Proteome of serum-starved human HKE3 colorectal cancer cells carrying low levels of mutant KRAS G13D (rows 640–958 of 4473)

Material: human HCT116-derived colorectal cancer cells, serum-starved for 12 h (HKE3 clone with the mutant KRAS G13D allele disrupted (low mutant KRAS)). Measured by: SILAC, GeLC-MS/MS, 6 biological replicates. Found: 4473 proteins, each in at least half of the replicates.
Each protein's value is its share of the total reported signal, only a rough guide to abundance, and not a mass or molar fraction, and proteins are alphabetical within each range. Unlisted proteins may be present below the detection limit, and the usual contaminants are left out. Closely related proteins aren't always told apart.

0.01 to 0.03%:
ACADVL – Very long-chain specific acyl-CoA dehydrogenase, mitochondrial [P49748]
ACO2 – Aconitate hydratase, mitochondrial [Q99798]
ACTR1A – Alpha-centractin [P61163]
ACTR2 – Actin-related protein 2 [P61160]
ACTR3 – Actin-related protein 3 [P61158]
AGPS – Alkyldihydroxyacetonephosphate synthase, peroxisomal [O00116]
AIFM1 – Apoptosis-inducing factor 1, mitochondrial [O95831]
AK1 – Adenylate kinase isoenzyme 1 [P00568]
AK4 – Adenylate kinase 4, mitochondrial [P27144]
AKR7A2 – Aflatoxin B1 aldehyde reductase member 2 [O43488]
ALDH7A1 – Alpha-aminoadipic semialdehyde dehydrogenase [P49419]
ANP32E – Acidic leucine-rich nuclear phosphoprotein 32 family member E [Q9BTT0]
AP1G1 – AP-1 complex subunit gamma-1 [O43747]
AP2A1 – AP-2 complex subunit alpha-1 [O95782]
AP3D1 – AP-3 complex subunit delta-1 [O14617]
APMAP – Adipocyte plasma membrane-associated protein [Q9HDC9]
ARF4 – ADP-ribosylation factor 4 [P18085]
ARL1 – ADP-ribosylation factor-like protein 1 [P40616]
ARPC1B – Actin-related protein 2/3 complex subunit 1B [O15143]
ARPC5 – Actin-related protein 2/3 complex subunit 5 [O15511]
ASPH – Aspartyl/asparaginyl beta-hydroxylase [Q12797]
ATAD3A – ATPase family AAA domain-containing protein 3A [Q9NVI7]
ATP1B3 – Sodium/potassium-transporting ATPase subunit beta-3 [P54709]
ATP5F1C – ATP synthase F(1) complex subunit gamma, mitochondrial [P36542]
ATP5ME – ATP synthase F(0) complex subunit e, mitochondrial [P56385]
ATP5PD – ATP synthase peripheral stalk subunit d, mitochondrial [O75947]
BCCIP – BRCA2 and CDKN1A-interacting protein [Q9P287]
BCLAF1 – Bcl-2-associated transcription factor 1 [Q9NYF8]
CAB39 – Calcium-binding protein 39 [Q9Y376]
CALU – Calumenin [O43852]
CAST – Calpastatin [P20810]
CAT – Catalase [P04040]
CCDC47 – PAT complex subunit CCDC47 [Q96A33]
CCNH – Cyclin-H [P51946]
CHORDC1 – Cysteine and histidine-rich domain-containing protein 1 [Q9UHD1]
CISD2 – CDGSH iron-sulfur domain-containing protein 2 [Q8N5K1]
CLUH – Clustered mitochondria protein homolog [O75153]
CMPK1 – UMP-CMP kinase [P30085]
CNOT1 – CCR4-NOT transcription complex subunit 1 [A5YKK6]
CNPY2 – Protein canopy homolog 2 [Q9Y2B0]
COPE – Coatomer subunit epsilon [O14579]
COPS4 – COP9 signalosome complex subunit 4 [Q9BT78]
CORO1B – Coronin-1B [Q9BR76]
CORO1C – Coronin-1C [Q9ULV4]
COX5A – Cytochrome c oxidase subunit 5A, mitochondrial [P20674]
CPSF6 – Cleavage and polyadenylation specificity factor subunit 6 [Q16630]
CSDE1 – Cold shock domain-containing protein E1 [O75534]
CTBP2 – C-terminal-binding protein 2 [P56545]
CTPS1 – CTP synthase 1 [P17812]
CTSD – Cathepsin D [P07339]
CYRIB – CYFIP-related Rac1 interactor B [Q9NUQ9]
DCTPP1 – dCTP pyrophosphatase 1 [Q9H773]
DDX1 – ATP-dependent RNA helicase DDX1 [Q92499]
DDX19A – ATP-dependent RNA helicase DDX19A [Q9NUU7]
DDX6 – Probable ATP-dependent RNA helicase DDX6 [P26196]
DHCR7 – 7-dehydrocholesterol reductase [Q9UBM7]
DIS3 – Exosome complex exonuclease RRP44 [Q9Y2L1]
DLST – Dihydrolipoyllysine-residue succinyltransferase component of 2-oxoglutarate dehydrogenase complex, mitochondrial [P36957]
DNAJA1 – DnaJ homolog subfamily A member 1 [P31689]
DNM1L – Dynamin-1-like protein [O00429]
DNM2 – Dynamin-2 [P50570]
DNPH1 – 5-hydroxymethyl-dUMP N-hydrolase [O43598]
DSP – Desmoplakin [P15924]
DTYMK – Thymidylate kinase [P23919]
ECI1 – Enoyl-CoA delta isomerase 1, mitochondrial [P42126]
EEA1 – Early endosome antigen 1 [Q15075]
EFHD2 – EF-hand domain-containing protein D2 [Q96C19]
EHD4 – EH domain-containing protein 4 [Q9H223]
EIF1 – Eukaryotic translation initiation factor 1 [P41567]
EIF3D – Eukaryotic translation initiation factor 3 subunit D [O15371]
EIF3K – Eukaryotic translation initiation factor 3 subunit K [Q9UBQ5]
EIF4G2 – Eukaryotic translation initiation factor 4 gamma 2 [P78344]
EIF5 – Eukaryotic translation initiation factor 5 [P55010]
ELOB – Elongin-B [Q15370]
ELOC – Elongin-C [Q15369]
ELP1 – Elongator complex protein 1 [O95163]
EMG1 – Ribosomal RNA small subunit methyltransferase NEP1 [Q92979]
ERH – Enhancer of rudimentary homolog [P84090]
ERO1A – ERO1-like protein alpha [Q96HE7]
ESD – S-formylglutathione hydrolase [P10768]
ESYT1 – Extended synaptotagmin-1 [Q9BSJ8]
ETFA – Electron transfer flavoprotein subunit alpha, mitochondrial [P13804]
FARSB – Phenylalanine--tRNA ligase beta subunit [Q9NSD9]
FAT1 – Protocadherin Fat 1 [Q14517]
FBL – rRNA 2'-O-methyltransferase fibrillarin [P22087]
FBXO2 – F-box only protein 2 [Q9UK22]
FH – Fumarate hydratase, mitochondrial [P07954]
FKBP1A – Peptidyl-prolyl cis-trans isomerase FKBP1A [P62942]
FKBP2 – Peptidyl-prolyl cis-trans isomerase FKBP2 [P26885]
FKBP3 – Peptidyl-prolyl cis-trans isomerase FKBP3 [Q00688]
FLII – Protein flightless-1 homolog [Q13045]
FUBP3 – Far upstream element-binding protein 3 [Q96I24]
FUS – RNA-binding protein FUS [P35637]
GALK1 – Galactokinase [P51570]
GBF1 – Golgi-specific brefeldin A-resistance guanine nucleotide exchange factor 1 [Q92538]
GDA – Guanine deaminase [Q9Y2T3]
GDI1 – Rab GDP dissociation inhibitor alpha [P31150]
GEMIN5 – Gem-associated protein 5 [Q8TEQ6]
GLG1 – Golgi apparatus protein 1 [Q92896]
GOLGB1 – Golgin subfamily B member 1 [Q14789]
GPD2 – Glycerol-3-phosphate dehydrogenase, mitochondrial [P43304]
GRPEL1 – GrpE protein homolog 1, mitochondrial [Q9HAV7]
GSPT1 – Eukaryotic peptide chain release factor GTP-binding subunit ERF3A [P15170]
GSTK1 – Glutathione S-transferase kappa 1 [Q9Y2Q3]
GTF2F1 – General transcription factor IIF subunit 1 [P35269]
GTF2F2 – General transcription factor IIF subunit 2 [P13984]
GTF2I – General transcription factor II-I [P78347]
H3C1 – Histone H3.1 [P68431]
HADHB – Trifunctional enzyme subunit beta, mitochondrial [P55084]
HEATR1 – HEAT repeat-containing protein 1 [Q9H583]
HECTD1 – E3 ubiquitin-protein ligase HECTD1 [Q9ULT8]
HLA-A – HLA class I histocompatibility antigen, A alpha chain [P04439]
HMGA1 – High mobility group protein HMG-I/HMG-Y [P17096]
HNRNPA3 – Heterogeneous nuclear ribonucleoprotein A3 [P51991]
HNRNPC – Heterogeneous nuclear ribonucleoproteins C1/C2 [P07910]
HPRT1 – Hypoxanthine-guanine phosphoribosyltransferase [P00492]
IARS2 – Isoleucine--tRNA ligase, mitochondrial [Q9NSE4]
IDH3A – Isocitrate dehydrogenase [NAD] subunit alpha, mitochondrial [P50213]
IDI1 – Isopentenyl-diphosphate Delta-isomerase 1 [Q13907]
IL18 – Interleukin-18 [Q14116]
ILF2 – Interleukin enhancer-binding factor 2 [Q12905]
IMMT – MICOS complex subunit MIC60 [Q16891]
IPO9 – Importin-9 [Q96P70]
ISG15 – Ubiquitin-like protein ISG15 [P05161]
ISYNA1 – Inositol-3-phosphate synthase 1 [Q9NPH2]
ITGA2 – Integrin alpha-2 [P17301]
ITSN1 – Intersectin-1 [Q15811]
JPT1 – Jupiter microtubule associated homolog 1 [Q9UK76]
KHDRBS1 – KH domain-containing, RNA-binding, signal transduction-associated protein 1 [Q07666]
LETM1 – Mitochondrial proton/calcium exchanger protein [O95202]
LGALS3BP – Galectin-3-binding protein [Q08380]
LSM2 – U6 snRNA-associated Sm-like protein LSm2 [Q9Y333]
MANF – Mesencephalic astrocyte-derived neurotrophic factor [P55145]
MAP2K2 – Dual specificity mitogen-activated protein kinase kinase 2 [P36507]
MAPK1 – Mitogen-activated protein kinase 1 [P28482]
MARCKS – Myristoylated alanine-rich C-kinase substrate [P29966]
MARS1 – Methionine--tRNA ligase, cytoplasmic [P56192]
MAT2B – Methionine adenosyltransferase 2 subunit beta [Q9NZL9]
MRPL12 – Large ribosomal subunit protein bL12m [P52815]
MSH6 – DNA mismatch repair protein Msh6 [P52701]
MTHFD1L – Monofunctional C1-tetrahydrofolate synthase, mitochondrial [Q6UB35]
MTHFD2 – Bifunctional methylenetetrahydrofolate dehydrogenase/cyclohydrolase, mitochondrial [P13995]
MTOR – Serine/threonine-protein kinase mTOR [P42345]
MYG1 – MYG1 exonuclease [Q9HB07]
NAA10 – N-alpha-acetyltransferase 10 [P41227]
NAP1L1 – Nucleosome assembly protein 1-like 1 [P55209]
NCKAP1 – Nck-associated protein 1 [Q9Y2A7]
NDRG1 – Protein NDRG1 [Q92597]
NEDD8 – Ubiquitin-like protein NEDD8 [Q15843]
NPLOC4 – Nuclear protein localization protein 4 homolog [Q8TAT6]
NPM3 – Nucleoplasmin-3 [O75607]
NRDC – Nardilysin [O43847]
NUP210 – Nuclear pore membrane glycoprotein 210 [Q8TEM1]
NUP93 – Nuclear pore complex protein Nup93 [Q8N1F7]
NUTF2 – Nuclear transport factor 2 [P61970]
OGA – Protein O-GlcNAcase [O60502]
OGDH – 2-oxoglutarate dehydrogenase complex component E1 [Q02218]
OSBP – Oxysterol-binding protein 1 [P22059]
OTUB1 – Ubiquitin thioesterase OTUB1 [Q96FW1]
PAFAH1B1 – Platelet-activating factor acetylhydrolase IB subunit beta [P43034]
PAFAH1B2 – Platelet-activating factor acetylhydrolase IB subunit alpha2 [P68402]
PAPSS1 – Bifunctional 3'-phosphoadenosine 5'-phosphosulfate synthase 1 [O43252]
PCK2 – Phosphoenolpyruvate carboxykinase [GTP], mitochondrial [Q16822]
PCMT1 – Protein-L-isoaspartate(D-aspartate) O-methyltransferase [P22061]
PDHB – Pyruvate dehydrogenase E1 component subunit beta, mitochondrial [P11177]
PDS5A – Sister chromatid cohesion protein PDS5 homolog A [Q29RF7]
PFDN1 – Prefoldin subunit 1 [O60925]
PFDN4 – Prefoldin subunit 4 [Q9NQP4]
PFDN5 – Prefoldin subunit 5 [Q99471]
PFDN6 – Prefoldin subunit 6 [O15212]
PFKL – ATP-dependent 6-phosphofructokinase, liver type [P17858]
PFKM – ATP-dependent 6-phosphofructokinase, muscle type [P08237]
PFN2 – Profilin [G5E9Q6]
PGM2 – Phosphopentomutase [Q96G03]
PGRMC1 – Membrane-associated progesterone receptor component 1 [O00264]
PITPNB – Phosphatidylinositol transfer protein beta isoform [P48739]
PLCB3 – 1-phosphatidylinositol 4,5-bisphosphate phosphodiesterase beta-3 [Q01970]
POLR2A – DNA-directed RNA polymerase II subunit RPB1 [P24928]
POLR2B – DNA-directed RNA polymerase II subunit RPB2 [P30876]
POLR2H – DNA-directed RNA polymerases I, II, and III subunit RPABC3 [P52434]
PPAT – Amidophosphoribosyltransferase [Q06203]
PPID – Peptidyl-prolyl cis-trans isomerase D [Q08752]
PPL – Periplakin [O60437]
PPP3CA – Protein phosphatase 3 catalytic subunit alpha [Q08209]
PPP5C – Serine/threonine-protein phosphatase 5 [P53041]
PRMT5 – Protein arginine N-methyltransferase 5 [O14744]
PRPF6 – Pre-mRNA-processing factor 6 [O94906]
PRPS1 – Ribose-phosphate pyrophosphokinase 1 [P60891]
PSMB4 – Proteasome subunit beta type-4 [P28070]
PSMB6 – Proteasome subunit beta type-6 [P28072]
PSMB7 – Proteasome subunit beta type-7 [Q99436]
PSMC3 – 26S proteasome regulatory subunit 6A [P17980]
PSMC6 – 26S proteasome regulatory subunit 10B [P62333]
PSMD10 – 26S proteasome non-ATPase regulatory subunit 10 [O75832]
PSMD14 – 26S proteasome non-ATPase regulatory subunit 14 [O00487]
PSMD4 – 26S proteasome non-ATPase regulatory subunit 4 [P55036]
PSMD5 – 26S proteasome non-ATPase regulatory subunit 5 [Q16401]
PSMD8 – 26S proteasome non-ATPase regulatory subunit 8 [P48556]
PSME4 – Proteasome activator complex subunit 4 [Q14997]
PSPC1 – Paraspeckle component 1 [Q8WXF1]
PSPH – Phosphoserine phosphatase [P78330]
PTMS – Parathymosin [P20962]
PTPN11 – Tyrosine-protein phosphatase non-receptor type 11 [Q06124]
RAB18 – Ras-related protein Rab-18 [Q9NP72]
RAB21 – Ras-related protein Rab-21 [Q9UL25]
RANBP2 – E3 SUMO-protein ligase RanBP2 [P49792]
RANGAP1 – Ran GTPase-activating protein 1 [P46060]
RBM25 – RNA-binding protein 25 [P49756]
RDX – Radixin [P35241]
REEP5 – Receptor expression-enhancing protein 5 [Q00765]
RFC5 – Replication factor C subunit 5 [P40937]
RNPEP – Aminopeptidase B [Q9H4A4]
RO60 – RNA-binding protein RO60 [P10155]
ROCK2 – Rho-associated protein kinase 2 [O75116]
RPA1 – Replication protein A 70 kDa DNA-binding subunit [P27694]
RPL10 – Large ribosomal subunit protein uL16 [P27635]
RPL13 – Large ribosomal subunit protein eL13 [P26373]
RPL17 – Large ribosomal subunit protein uL22 [P18621]
RPL18 – Large ribosomal subunit protein eL18 [Q07020]
RPL18A – Large ribosomal subunit protein eL20 [Q02543]
RPL21 – Large ribosomal subunit protein eL21 [P46778]
RPL22L1 – Ribosomal protein eL22-like [Q6P5R6]
RPL23A – Large ribosomal subunit protein uL23 [P62750]
RPL24 – Large ribosomal subunit protein eL24 [P83731]
RPL27 – Large ribosomal subunit protein eL27 [P61353]
RPL27A – Large ribosomal subunit protein uL15 [P46776]
RPL3 – Large ribosomal subunit protein uL3 [P39023]
RPL7 – Large ribosomal subunit protein uL30 [P18124]
RPL7A – Large ribosomal subunit protein eL8 [P62424]
RPL9 – Large ribosomal subunit protein uL6 [P32969]
RPS17 – Small ribosomal subunit protein eS17 [P08708]
RPS23 – Small ribosomal subunit protein uS12 [P62266]
RPS27 – Small ribosomal subunit protein eS27 [P42677]
RPS7 – Small ribosomal subunit protein eS7 [P62081]
RRBP1 – Ribosome-binding protein 1 [Q9P2E9]
RRM1 – Ribonucleoside-diphosphate reductase large subunit [P23921]
S100A14 – Protein S100-A14 [Q9HCY8]
S100A16 – Protein S100-A16 [Q96FQ6]
SAR1A – Small COPII coat GTPase SAR1A [Q9NR31]
SBDS – Ribosome maturation protein SBDS [Q9Y3A5]
SCP2 – Sterol carrier protein 2 [P22307]
SDHA – Succinate dehydrogenase [ubiquinone] flavoprotein subunit, mitochondrial [P31040]
SEC11A – Signal peptidase complex catalytic subunit SEC11A [P67812]
SEC23IP – SEC23-interacting protein [Q9Y6Y8]
SEC31A – Protein transport protein Sec31A [O94979]
SEPTIN11 – Septin-11 [Q9NVA2]
SERPINB5 – Serpin B5 [P36952]
SERPINB6 – Serpin B6 [P35237]
SF1 – Splicing factor 1 [Q15637]
SH3KBP1 – SH3 domain-containing kinase-binding protein 1 [Q96B97]
SHTN1 – Shootin-1 [A0MZ66]
SKP1 – S-phase kinase-associated protein 1 [P63208]
SLC16A3 – Monocarboxylate transporter 4 [O15427]
SLC1A5 – Neutral amino acid transporter B(0) [Q15758]
SLC25A11 – Mitochondrial 2-oxoglutarate/malate carrier protein [Q02978]
SLC7A5 – Large neutral amino acids transporter small subunit 1 [Q01650]
SMARCC1 – SWI/SNF complex subunit SMARCC1 [Q92922]
SMC2 – Structural maintenance of chromosomes protein 2 [O95347]
SMCHD1 – Structural maintenance of chromosomes flexible hinge domain-containing protein 1 [A6NHR9]
SNRNP70 – U1 small nuclear ribonucleoprotein 70 kDa [P08621]
SNRPA – U1 small nuclear ribonucleoprotein A [P09012]
SNRPA1 – U2 small nuclear ribonucleoprotein A' [P09661]
SNRPD2 – Small nuclear ribonucleoprotein Sm D2 [P62316]
SNRPN/SNRPB – Small nuclear ribonucleoprotein-associated protein N [P63162]
SNX2 – Sorting nexin-2 [O60749]
SOD2 – Superoxide dismutase [Mn], mitochondrial [P04179]
SPAG9 – C-Jun-amino-terminal kinase-interacting protein 4 [O60271]
SPR – Sepiapterin reductase [P35270]
SRI – Sorcin [P30626]
SRP14 – Signal recognition particle 14 kDa protein [P37108]
SRP54 – Signal recognition particle subunit SRP54 [P61011]
SRPRA – Signal recognition particle receptor subunit alpha [P08240]
SRPRB – Signal recognition particle receptor subunit beta [Q9Y5M8]
SRRT – Serrate RNA effector molecule homolog [Q9BXP5]
SRSF2 – Serine/arginine-rich splicing factor 2 [Q01130]
SSB – Lupus La protein [P05455]
SSBP1 – Single-stranded DNA-binding protein, mitochondrial [Q04837]
SSR4 – Translocon-associated protein subunit delta [P51571]
STK39 – STE20/SPS1-related proline-alanine-rich protein kinase [Q9UEW8]
SUGT1 – Protein SGT1 homolog [Q9Y2Z0]
SUMO2 – Small ubiquitin-related modifier 2 [P61956]
SUPT16H – FACT complex subunit SPT16 [Q9Y5B9]
SUPT5H – Transcription elongation factor SPT5 [O00267]
TCEA1 – Transcription elongation factor A protein 1 [P23193]
TCERG1 – Transcription elongation regulator 1 [O14776]
TES – Testin [Q9UGI8]
TFG – Protein TFG [Q92734]
THOP1 – Thimet oligopeptidase [P52888]
TJP1 – Tight junction protein 1 [Q07157]
TKFC – Triokinase/FMN cyclase [Q3LXA3]
TMED9 – Transmembrane emp24 domain-containing protein 9 [Q9BVK6]
TMEM109 – Voltage-gated monoatomic cation channel TMEM109 [Q9BVC6]
TMOD3 – Tropomodulin-3 [Q9NYL9]
TOMM70 – Mitochondrial import receptor subunit TOM70 [O94826]
TPP2 – Tripeptidyl-peptidase 2 [P29144]
TRIM72 – Tripartite motif-containing protein 72 [Q6ZMU5]
TTLL12 – Tubulin--tyrosine ligase-like protein 12 [Q14166]
TUBB3 – Tubulin beta-3 chain [Q13509]
TWF1 – Twinfilin-1 [Q12792]
TXNDC12 – Thioredoxin domain-containing protein 12 [O95881]
TXNDC5 – Thioredoxin domain-containing protein 5 [Q8NBS9]
U2AF1 – Splicing factor U2AF 35 kDa subunit [Q01081]
U2SURP – U2 snRNP-associated SURP motif-containing protein [O15042]
UBA6 – Ubiquitin-like modifier-activating enzyme 6 [A0AVT1]
UBE2D3 – Ubiquitin-conjugating enzyme E2 D3 [P61077]
UBE2I – SUMO-conjugating enzyme UBC9 [P63279]
UBE2M – NEDD8-conjugating enzyme Ubc12 [P61081]
UBE2O – (E3-independent) E2 ubiquitin-conjugating enzyme [Q9C0C9]
UCHL5 – Ubiquitin carboxyl-terminal hydrolase isozyme L5 [Q9Y5K5]
UFD1 – Ubiquitin recognition factor in ER-associated degradation protein 1 [Q92890]
UGP2 – UTP--glucose-1-phosphate uridylyltransferase [Q16851]
UMPS – Uridine 5'-monophosphate synthase [P11172]
UNC45A – Protein unc-45 homolog A [Q9H3U1]
USP14 – Ubiquitin carboxyl-terminal hydrolase 14 [P54578]
VAMP3 – Vesicle-associated membrane protein 3 [Q15836]
VAPB – Vesicle-associated membrane protein-associated protein B/C [O95292]
VDAC3 – Non-selective voltage-gated ion channel VDAC3 [Q9Y277]
VPS26A – Vacuolar protein sorting-associated protein 26A [O75436]
XPNPEP1 – Xaa-Pro aminopeptidase 1 [Q9NQW7]